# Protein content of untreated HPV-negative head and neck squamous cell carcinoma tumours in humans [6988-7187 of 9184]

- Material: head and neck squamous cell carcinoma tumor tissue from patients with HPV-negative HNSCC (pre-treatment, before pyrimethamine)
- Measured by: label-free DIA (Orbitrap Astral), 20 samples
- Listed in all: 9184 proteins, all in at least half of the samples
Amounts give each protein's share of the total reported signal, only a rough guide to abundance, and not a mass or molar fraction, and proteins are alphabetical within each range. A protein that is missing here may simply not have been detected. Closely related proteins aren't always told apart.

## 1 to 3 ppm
ADAP1 (Arf-GAP with dual PH domain-containing protein 1); ADARB1 (Double-stranded RNA-specific editase 1); ADPRHL1 (Inactive ADP-ribosyltransferase ARH2); AFAP1 (Actin filament-associated protein 1); AGO3 (Protein argonaute-3); APOC4 (Apolipoprotein C-IV); ARHGAP12 (Rho GTPase-activating protein 12); BICC1 (Protein bicaudal C homolog 1); BOLA1 (BolA-like protein 1); C8orf33 (UPF0488 protein C8orf33); CA9 (Carbonic anhydrase 9); CAMLG (Guided entry of tail-anchored proteins factor CAMLG); CCDC127 (Coiled-coil domain-containing protein 127); CD4 (T-cell surface glycoprotein CD4); CDH5 (Cadherin-5); CDR2L (Cerebellar degeneration-related protein 2-like); CFAP36 (Cilia- and flagella-associated protein 36); CHRD (Chordin); CIAO2A (Cytosolic iron-sulfur assembly component 2A).
CIB1 (Calcium and integrin-binding protein 1); CLN3 (Battenin); CLP1 (Polyribonucleotide 5'-hydroxyl-kinase Clp1); CLYBL (Citramalyl-CoA lyase, mitochondrial); CORO2A (Coronin-2A); CRACDL (CRACD-like protein); CTU1 (Cytoplasmic tRNA 2-thiolation protein 1); DDA1 (DET1- and DDB1-associated protein 1); DENND1A (DENN domain-containing protein 1A); DENND4A (C-myc promoter-binding protein); EEF1AKMT4 (EEF1A lysine methyltransferase 4); ESF1 (ESF1 homolog); FAR1 (Fatty acyl-CoA reductase 1); FGD4 (FYVE, RhoGEF and PH domain-containing protein 4); FLRT3 (Leucine-rich repeat transmembrane protein FLRT3); FOSL1 (Fos-related antigen 1); FZD7 (Frizzled-7); GAS7 (Growth arrest-specific protein 7); GGACT (Gamma-glutamylaminecyclotransferase).
GINS3 (DNA replication complex GINS protein PSF3); GIPC2 (PDZ domain-containing protein GIPC2); GORASP1 (Golgi reassembly-stacking protein 1); GPR180 (Integral membrane protein GPR180); GSDMB (Gasdermin-B); GUCY1A2 (Guanylate cyclase soluble subunit alpha-2); HDAC3 (Histone deacetylase 3); HERPUD1 (Homocysteine-responsive endoplasmic reticulum-resident ubiquitin-like domain member 1 protein); HPSE (Heparanase); IGHV3-64 (Immunoglobulin heavy variable 3-64); KATNBL1 (KATNB1-like protein 1); KIF3A (Kinesin-like protein KIF3A); KLHL13 (Kelch-like protein 13); KRT76 (Keratin, type II cytoskeletal 2 oral); LDB1 (LIM domain-binding protein 1); LENG9 (Leukocyte receptor cluster member 9); LRRC41 (Leucine-rich repeat-containing protein 41); MAPK8 (Mitogen-activated protein kinase 8); MED24 (Mediator of RNA polymerase II transcription subunit 24).
MMP11 (Stromelysin-3); MOCS3 (Adenylyltransferase and sulfurtransferase MOCS3); MTARC2 (Mitochondrial amidoxime reducing component 2); MTMR12 (Myotubularin-related protein 12); MYO10 (Unconventional myosin-X); NEO1 (Neogenin); NFATC4 (Nuclear factor of activated T-cells, cytoplasmic 4); NOCT (Nocturnin); NOL9 (Polynucleotide 5'-hydroxyl-kinase NOL9); NOVA2 (RNA-binding protein Nova-2); NTAQ1 (Protein N-terminal glutamine amidohydrolase); PDCD1LG2 (Programmed cell death 1 ligand 2); PHF2 (Lysine-specific demethylase PHF2); PHLDA1 (Pleckstrin homology-like domain family A member 1); PLXNC1 (Plexin-C1); PM20D2 (Xaa-Arg dipeptidase); POLR2F (DNA-directed RNA polymerases I, II, and III subunit RPABC2); POMGNT1 (Protein O-linked-mannose beta-1,2-N-acetylglucosaminyltransferase 1); POP5 (Ribonuclease P/MRP protein subunit POP5).
PRCC (Proline-rich protein PRCC); PRIM2 (DNA primase large subunit); PRRX1 (Paired mesoderm homeobox protein 1); PRSS23 (Serine protease 23); REEP3 (Receptor expression-enhancing protein 3); RIPOR2 (Rho family-interacting cell polarization regulator 2); RUFY2 (RUN and FYVE domain-containing protein 2); RUNX2 (Runt-related transcription factor 2); SAP30BP (SAP30-binding protein); SIK3 (Serine/threonine-protein kinase SIK3); SIRT6 (NAD-dependent protein deacylase sirtuin-6); SLC25A17 (Peroxisomal membrane protein PMP34); SLCO2B1 (Solute carrier organic anion transporter family member 2B1); SMPD3 (Sphingomyelin phosphodiesterase 3); SMPDL3A (Cyclic GMP-AMP phosphodiesterase SMPDL3A); SMPDL3B (Acid sphingomyelinase-like phosphodiesterase 3b); SRGN (Serglycin); ST3GAL1 (CMP-N-acetylneuraminate-beta-galactosamide-alpha-2,3-sialyltransferase 1); SYDE1 (Rho GTPase-activating protein SYDE1).
TMEM192 (Transmembrane protein 192); TMEM223 (Transmembrane protein 223); TP73 (Tumor protein p73); TPST1 (Protein-tyrosine sulfotransferase 1); TSEN34 (tRNA-splicing endonuclease subunit Sen34); USP6NL (USP6 N-terminal-like protein); VSIG8 (V-set and immunoglobulin domain-containing protein 8); ZHX3 (Zinc fingers and homeoboxes protein 3).

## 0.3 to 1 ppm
ACTBL2 (Beta-actin-like protein 2); ADGRG1 (Adhesion G-protein coupled receptor G1); ALG3 (Dol-P-Man:Man(5)GlcNAc(2)-PP-Dol alpha-1,3-mannosyltransferase); ALS2CL (ALS2 C-terminal-like protein); ARMC9 (LisH domain-containing protein ARMC9); ATE1 (Arginyl-tRNA--protein transferase 1); ATN1 (Atrophin-1); BRD1 (Bromodomain-containing protein 1); C3orf38 (Uncharacterized protein C3orf38); C6orf47 (Uncharacterized protein C6orf47); CA4 (Carbonic anhydrase 4); CALCRL (Calcitonin gene-related peptide type 1 receptor); CCDC186 (Coiled-coil domain-containing protein 186); CCL14 (C-C motif chemokine 14); CEP135 (Centrosomal protein of 135 kDa); CHSY1 (Chondroitin sulfate synthase 1); CKS1B (Cyclin-dependent kinases regulatory subunit 1); COX15 (Heme A synthase COX15); CPEB4 (Cytoplasmic polyadenylation element-binding protein 4); CXCL16 (C-X-C motif chemokine 16); CXCL5 (C-X-C motif chemokine 5); DNAJC16 (DnaJ homolog subfamily C member 16); DOK3 (Docking protein 3); DUOX2 (Dual oxidase 2); DUOXA2 (Dual oxidase maturation factor 2).
DUS1L (tRNA-dihydrouridine(16/17) synthase [NAD(P)(+)]-like); DVL1 (Segment polarity protein dishevelled homolog DVL-1); EGLN1 (Egl nine homolog 1); FABP6 (Gastrotropin); FAM120C (Constitutive coactivator of PPAR-gamma-like protein 2); FAM8A1 (Protein FAM8A1); FBXO4 (F-box only protein 4); FOSL2 (Fos-related antigen 2); FYN (Tyrosine-protein kinase Fyn); GALNT5 (Polypeptide N-acetylgalactosaminyltransferase 5); GLDC (Glycine dehydrogenase (decarboxylating), mitochondrial); GRAMD1A (Protein Aster-A); HID1 (Protein HID1); HSDL1 (Inactive hydroxysteroid dehydrogenase-like protein 1); IDS (Iduronate 2-sulfatase); IL1B (Interleukin-1 beta); IRF1 (Interferon regulatory factor 1); ITPK1 (Inositol-tetrakisphosphate 1-kinase); KLHL25 (Kelch-like protein 25); KMO (Kynurenine 3-monooxygenase); LIAS (Lipoyl synthase, mitochondrial); LRRC25 (Leucine-rich repeat-containing protein 25); MAGEA3 (Melanoma-associated antigen 3); METTL17 (Ribosome assembly protein METTL17, mitochondrial); MGAT4A (Alpha-1,3-mannosyl-glycoprotein 4-beta-N-acetylglucosaminyltransferase A).
MGRN1 (E3 ubiquitin-protein ligase MGRN1); MRPL20 (Large ribosomal subunit protein bL20m); MYORG (Myogenesis-regulating glycosidase); NAB2 (NGFI-A-binding protein 2); NABP1 (SOSS complex subunit B2); NF2 (Merlin); NLRC5 (Protein NLRC5); NOTCH1 (Neurogenic locus notch homolog protein 1); NOTCH2 (Neurogenic locus notch homolog protein 2); NSUN4 (5-cytosine rRNA methyltransferase NSUN4); OSBPL6 (Oxysterol-binding protein-related protein 6); PAG1 (Phosphoprotein associated with glycosphingolipid-enriched microdomains 1); PARL (Presenilin-associated rhomboid-like protein, mitochondrial); PHF8 (Histone lysine demethylase PHF8); PKLR (Pyruvate kinase PKLR); PLA2G4F (Cytosolic phospholipase A2 zeta); POC5 (Centrosomal protein POC5); POLR1G (DNA-directed RNA polymerase I subunit RPA34); PPP3CC (Serine/threonine-protein phosphatase 2B catalytic subunit gamma isoform); PTRH1 (Peptidyl-tRNA hydrolase); PYGO2 (Pygopus homolog 2); RALGAPA1 (Ral GTPase-activating protein subunit alpha-1); RFX1 (MHC class II regulatory factor RFX1); ROR2 (Tyrosine-protein kinase transmembrane receptor ROR2); RPUSD2 (Pseudouridylate synthase RPUSD2).
RUNX1 (Runt-related transcription factor 1); SDK2 (Protein sidekick-2); SECTM1 (Secreted and transmembrane protein 1); SGK3 (Serine/threonine-protein kinase Sgk3); SH3BGRL2 (SH3 domain-binding glutamic acid-rich-like protein 2); SMG6 (Telomerase-binding protein EST1A); SNX7 (Sorting nexin-7); SPP2 (Secreted phosphoprotein 24); SRPX (Sushi repeat-containing protein SRPX); SVIP (Small VCP/p97-interacting protein); TMED8 (Protein TMED8); TMEM63A (Mechanosensitive cation channel TMEM63A); TMLHE (Trimethyllysine dioxygenase, mitochondrial); TMPRSS13 (Transmembrane protease serine 13); TNFRSF12A (Tumor necrosis factor receptor superfamily member 12A); TRABD (TraB domain-containing protein); TRAPPC6A (Trafficking protein particle complex subunit 6A); TTC17 (Tetratricopeptide repeat protein 17); UBAP1 (Ubiquitin-associated protein 1); UIMC1 (BRCA1-A complex subunit RAP80); VPS13D (Intermembrane lipid transfer protein VPS13D); ZC3H3 (Zinc finger CCCH domain-containing protein 3).